**BCAP29 B-cell receptor-associated protein 29, Homo sapiens [Q9UHQ4] (entries 1 to 203 of 610)**

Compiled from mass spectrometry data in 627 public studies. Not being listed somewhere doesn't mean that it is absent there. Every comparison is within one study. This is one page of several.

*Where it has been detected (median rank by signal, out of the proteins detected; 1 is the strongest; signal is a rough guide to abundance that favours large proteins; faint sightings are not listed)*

valve interstitial cells — no. 560 of 7600 (1 study)
prefrontal cortex — no. 810 of 8500 (1 study)
cultured adipocytes — no. 780 of 6000 (1 study)
iPSC-derived cardioids — no. 770 of 4600 (1 study)
N/TERT-1 keratinocytes — no. 1000 of 6900 (1 study)
proximal tubular epithelial cells — no. 1000 of 6400 (1 study)
red blood cells — no. 320 of 550 (1 study)
HFFF-TERT fibroblasts (Homo sapiens with human cytomegalovirus) — no. 1200 of 7300 (1 study)
451Lu cells — no. 900 of 4000 (1 study)
Hs 578T cells — no. 1100 of 5800 (1 study)
astrocytes — no. 1100 of 5600 (1 study)
iPSC-derived cardiac cells — no. 1200 of 6800 (1 study)
testis — no. 1100 of 5700 (1 study)
muscle-tendon tissue — no. 830 of 3000 (1 study)
lymph node perfusate — no. 600 of 1500 (1 study)
synovial membrane — no. 1300 of 7000 (1 study)
foreskin fibroblasts — no. 1300 of 7200 (1 study)
skin-derived mast cells — no. 1000 of 4100 (1 study)
thoracic aorta — no. 1300 of 6800 (1 study)
DAOY cells — no. 1400 of 7000 (1 study)
astrocytes (Homo sapiens with Severe acute respiratory syndrome coronavirus 2) — no. 1200 of 5600 (1 study)
kidney tubular epithelial cells — no. 1600 of 9200 (1 study)
MCF7 and T47D cells — no. 1500 of 7400 (1 study)
astrocytes (Homo sapiens with Human immunodeficiency virus 1 with Severe acute respiratory syndrome coronavirus 2) — no. 1300 of 5600 (1 study)
blood platelets — no. 980 of 3200 (3 studies, 560 to 1900)
fibroblasts (Homo sapiens with Murine respirovirus) — no. 1500 of 7300 (1 study)
hippocampal graft (Homo sapiens with Mus musculus) — no. 1500 of 7600 (1 study)
differentiated neural progenitor cells — no. 1400 of 5900 (1 study)
pancreatic neuroendocrine neoplasm — no. 1600 of 7000 (1 study)
dorsolateral prefrontal cortex — no. 990 of 2800 (1 study)
dermal lymphatic endothelial cells — no. 1300 of 4600 (1 study)
coronary artery smooth muscle cells — no. 1200 of 4000 (1 study)
iPSC-derived retinal pigment epithelium — no. 1700 of 7600 (1 study)
pericytes — no. 1600 of 6500 (1 study)
OE33 cells — no. 1300 of 4600 (2 studies, 1200 to 1500)
podocytes — no. 1100 of 2900 (1 study)
3D bone model — no. 1200 of 3300 (1 study)
WM239A cells — no. 1700 of 7200 (1 study)
OV231 cells — no. 1800 of 7200 (1 study)
iPSC-derived neural cells — no. 1900 of 8300 (1 study)
aortic endothelial cells — no. 1600 of 6100 (2 studies, 630 to 2600)
BT40 cells — no. 1400 of 4600 (1 study)
BT-20 cells — no. 1900 of 8100 (1 study)
PEO1 cells — no. 1700 of 6300 (1 study)
liver sinusoidal endothelial cells — no. 1800 of 6800 (1 study)
pericytes (Homo sapiens with Severe acute respiratory syndrome coronavirus 2) — no. 1800 of 6500 (1 study)
glioblastoma cells — no. 1900 of 7200 (3 studies, 770 to 2800)
RH36 cells — no. 1500 of 4300 (1 study)
right atrial appendage — no. 1400 of 3900 (1 study)
KM12L4a cells — no. 1700 of 5600 (1 study)
platelets — no. 1400 of 3500 (5 studies, 390 to 2400)
pericytes (Homo sapiens with Human immunodeficiency virus 1 with Severe acute respiratory syndrome coronavirus 2) — no. 1800 of 6500 (1 study)
endothelial colony forming cells — no. 2100 of 8300 (1 study)
right atrium — no. 1700 of 5200 (2 studies, 1100 to 2200)
skeletal muscle fibers — no. 1200 of 2400 (3 studies, 830 to 2200)
hepatic stellate cells — no. 1900 of 6400 (1 study)
NCI-H2030 cells — no. 1800 of 5600 (2 studies, 1600 to 2000)
BxPC-3 cells — no. 1400 of 3400 (2 studies)
meibomian gland carcinoma cells — no. 1500 of 3800 (1 study)
midbrain organoids — no. 1900 of 6300 (1 study)
RPE1 cells — no. 1700 of 5100 (2 studies, 1700 to 1800)
liver spheroids — no. 1900 of 5900 (1 study)
NCI-H929 cells — no. 2300 of 8500 (1 study)
GAMG cells — no. 2000 of 7000 (2 studies, 1700 to 2400)
prostate tumor orthograft (Homo sapiens with Mus musculus) — no. 1300 of 2700 (1 study)
iPSC-derived cardiomyocytes — no. 1700 of 4600 (4 studies, 1200 to 2700)
AsPC-1 cells — no. 2000 of 6700 (1 study)
heart left ventricle — no. 2000 of 6800 (2 studies, 1100 to 3000)
tumor — no. 2000 of 6200 (1 study)
endothelial cells — no. 1600 of 4300 (1 study)
bronchial epithelial cells (Homo sapiens with Severe acute respiratory syndrome-related coronavirus) — no. 1800 of 5400 (1 study)
amniotic fluid cells — no. 1300 of 2700 (1 study)
metastatic pancreatic ductal adenocarcinoma tumor — no. 2100 of 7000 (1 study)
DKFZ-BT40 cells — no. 1900 of 5600 (1 study)
iPSC-derived neuronal cells — no. 2200 of 7600 (1 study)
SK-MEL-28 cells — no. 2100 of 7000 (2 studies, 1700 to 2500)
HFFF-TERT fibroblasts (Homo sapiens with Vaccinia virus) — no. 2100 of 6900 (2 studies, 1300 to 2900)
dermal fibroblasts — no. 1900 of 5700 (9 studies, middle half 1200 to 2300)
LGG275 astrocytoma cells — no. 1800 of 5300 (1 study)
ARPE-19 cells — no. 2300 of 8300 (1 study)
visceral adipose tissue — no. 1200 of 2400 (2 studies, 1200 to 1300)
dermal microvascular endothelial cells — no. 2100 of 6700 (2 studies, 1100 to 3000)
left atrial appendage — no. 1200 of 2200 (1 study)
BT-549 cells — no. 2200 of 7200 (2 studies, 1800 to 2500)
mesenchymal stem cells — no. 2000 of 6300 (3 studies, 1400 to 2500)
HSMM-C3 cells — no. 1700 of 4100 (1 study)
telencephalic organoids — no. 2000 of 5900 (1 study)
HFFF-TERT fibroblasts — no. 2200 of 6900 (2 studies, 1400 to 2900)
occipital artery — no. 1700 of 4200 (1 study)
bone marrow stromal cells — no. 1000 of 1600 (1 study)
RKO cells — no. 2100 of 6500 (6 studies, 800 to 3400)
left atrium — no. 1900 of 5300 (1 study)
bronchial epithelial cells (Homo sapiens with Severe acute respiratory syndrome coronavirus 2) — no. 1900 of 5400 (1 study)
bronchial epithelial cells — no. 2000 of 5500 (1 study)
PL-21 cells — no. 2000 of 5700 (1 study)
thyroid gland — no. 1700 of 4000 (1 study)
patient-derived glioblastoma cells — no. 1700 of 4100 (1 study)
synovial fibroblasts — no. 2100 of 6000 (1 study)
HFFF2 cells — no. 2200 of 6700 (1 study)
blood outgrowth endothelial cells — no. 2500 of 8300 (1 study)
left ventricle — no. 1900 of 5000 (5 studies, 910 to 2200)
OMM2.3 cells — no. 1600 of 3300 (1 study)
renal proximal tubular epithelial cells (Homo sapiens with BK polyomavirus) — no. 2400 of 7500 (1 study)
type 2 skeletal muscle fibers — no. 1200 of 1900 (1 study)
soleus muscle — no. 1900 of 4700 (2 studies, 1400 to 2300)
SK-N-SH cells (Homo sapiens with Severe acute respiratory syndrome coronavirus 2) — no. 1900 of 4600 (1 study)
ERα-CALUX cells — no. 1900 of 4700 (1 study)
H1688 cells — no. 1300 of 2200 (1 study)
MM6 cells — no. 2100 of 5900 (1 study)
urothelial tumor cells — no. 1700 of 3700 (1 study)
brain — no. 2000 of 4900 (2 studies, 1300 to 2600)
QH cells — no. 1700 of 3500 (1 study)
renal proximal tubular epithelial cells — no. 2400 of 7500 (1 study)
OKF6/TERT1 cells — no. 1800 of 4100 (1 study)
coronary artery endothelial cells — no. 1900 of 4800 (1 study)
HMEC-1 cells — no. 1600 of 3300 (1 study)
Mono-Mac-6 cells — no. 2200 of 6000 (1 study)
HFFF-TERT fibroblasts (Homo sapiens with Human betaherpesvirus 5) — no. 2400 of 7000 (2 studies, 2000 to 2800)
OCI-AML3 cells — no. 1900 of 4500 (2 studies)
interventricular septum — no. 2100 of 5400 (1 study)
Ishikawa cells — no. 2100 of 5400 (2 studies, 1500 to 2700)
liver endothelial cells — no. 2600 of 8400 (1 study)
HUVEC — no. 2300 of 6500 (5 studies, 1100 to 3400)
lung endothelial cells — no. 2700 of 8500 (1 study)
retinal pigment epithelium — no. 2400 of 7100 (1 study)
UM-UC-3 cells — no. 2100 of 5200 (1 study)
head and neck squamous cell carcinoma tumor — no. 2800 of 9200 (1 study)
hepatocytes — no. 1900 of 4500 (5 studies, 1400 to 2600)
cortical organoids — no. 2000 of 4800 (1 study)
RCC4 cells — no. 2300 of 6300 (1 study)
temporal artery — no. 1900 of 4200 (1 study)
UT-7 cells — no. 2200 of 5900 (1 study)
mitral valve — no. 1600 of 3000 (1 study)
hTERT-BJ-5ta fibroblasts — no. 1400 of 2300 (1 study)
infrarenal aorta — no. 1400 of 2300 (1 study)
GSC456 glioblastoma stem cells — no. 2500 of 7000 (1 study)
HFF-1 cells — no. 2100 of 4700 (4 studies, 1200 to 5200)
embryoid bodies — no. 2600 of 7200 (1 study)
left ventricle myocardium — no. 1600 of 2700 (1 study)
pelvis bone marrow — no. 2200 of 5500 (1 study)
fibroblasts (Homo sapiens with Human betaherpesvirus 5) — no. 2500 of 6900 (1 study)
femoral artery — no. 1800 of 3600 (1 study)
LX-2 cells — no. 2600 of 7300 (2 studies, 1900 to 3200)
skin fibroblasts — no. 2000 of 4500 (3 studies, 1800 to 2600)
HFFF2 cells (Homo sapiens with Human betaherpesvirus 5) — no. 2500 of 6800 (1 study)
peripheral blood mononuclear cells — no. 2400 of 6300 (3 studies, 1700 to 2600)
cardiac endothelial cells — no. 2800 of 8400 (1 study)
premotor cortex — no. 1800 of 3700 (1 study)
bone marrow mesenchymal stromal cells — no. 2100 of 4800 (2 studies, 2000 to 2200)
pancreatic cancer cell lines — no. 1800 of 3500 (1 study)
acute myeloid leukemia cells — no. 2000 of 4300 (1 study)
kidney endothelial cells — no. 2800 of 8500 (1 study)
iPSC-derived myoblasts — no. 2300 of 5700 (1 study)
double-positive cells — no. 2300 of 5800 (1 study)
monocyte-derived macrophages — no. 2300 of 5700 (6 studies, 1300 to 4000)
hTERT RPE-1 cells — no. 2600 of 7100 (3 studies, 2200 to 5000)
cultured cancer cells — no. 2800 of 8300 (1 study)
craniopharyngioma — no. 1900 of 3600 (1 study)
1BR3-hTERT cells — no. 2700 of 7400 (1 study)
cerebellum — no. 1800 of 3300 (2 studies)
mesangial cells — no. 2600 of 6800 (1 study)
right ventricle myocardium — no. 1600 of 2600 (1 study)
keratinocytes — no. 2000 of 4000 (5 studies, 1300 to 2800)
SW480 and SW620 cells — no. 1900 of 3700 (1 study)
A-498 cells — no. 2700 of 7400 (1 study)
Huh7 cells (Homo sapiens with MERS coronavirus) — no. 2600 of 6900 (1 study)
brain endothelial cells — no. 2900 of 8500 (1 study)
HPAC cells — no. 2500 of 6100 (1 study)
HFF-1 cells (Homo sapiens with Human betaherpesvirus 5) — no. 2300 of 5100 (1 study)
A549 cells (Homo sapiens with Human adenovirus C serotype 5) — no. 2400 of 5600 (1 study)
SNU-387 cells — no. 2600 of 6300 (2 studies, 2100 to 3000)
Huh7 cells (Homo sapiens with Severe acute respiratory syndrome coronavirus 2) — no. 2800 of 7600 (1 study)
T47D cells — no. 2700 of 6900 (1 study)
heart — no. 2100 of 4300 (2 studies, 1800 to 2500)
neural stem cell spheroids — no. 1700 of 2600 (1 study)
JJN-3 cells — no. 3000 of 8400 (1 study)
sperm — no. 2300 of 5000 (4 studies, 1800 to 2800)
cardiac organoids — no. 1900 of 3400 (1 study)
perirhinal cortex — no. 2300 of 4900 (1 study)
low-grade serous ovarian carcinoma cell lines — no. 2400 of 5500 (1 study)
SK-MEL-239 cells — no. 2200 of 4700 (1 study)
glioblastoma stem cells — no. 1600 of 2500 (1 study)
MelJuso cells — no. 1900 of 3400 (1 study)
HL-60 cells — no. 2500 of 5700 (1 study)
HFF-1 cells (Homo sapiens with Monkeypox virus) — no. 1800 of 3000 (1 study)
iPSC-derived astrocytes — no. 2700 of 6800 (4 studies, 2300 to 4000)
HaCaT cells (Homo sapiens with Human alphaherpesvirus 1) — no. 2500 of 5800 (1 study)
A549 cells (Homo sapiens with Influenza A virus) — no. 3100 of 8800 (2 studies, 2100 to 4100)
parietal cortex — no. 2000 of 3700 (1 study)
placenta barrier model — no. 2800 of 7000 (1 study)
SNU-423 cells — no. 2700 of 6600 (1 study)
fibroblasts — no. 2700 of 6800 (5 studies, 1500 to 3100)
U-87 MG cells — no. 2900 of 7400 (3 studies, 1600 to 3200)
neutrophils — no. 1800 of 3100 (4 studies, 830 to 3000)
colon submucosa/wall — no. 1800 of 3000 (1 study)
SiHa cells (Homo sapiens with Human papillomavirus type 16) — no. 2100 of 3900 (1 study)
hepatocyte spheroids — no. 2000 of 3700 (1 study)
myocardium — no. 1800 of 2800 (1 study)
SW480 cells — no. 2800 of 6900 (7 studies, 1400 to 4000)
SW620 cells — no. 2900 of 7300 (2 studies, 2600 to 3200)
Capan-2 cells — no. 2400 of 4900 (1 study)
neurons — no. 2600 of 5800 (1 study)
U251 cells — no. 2500 of 5400 (3 studies, 2500 to 4700)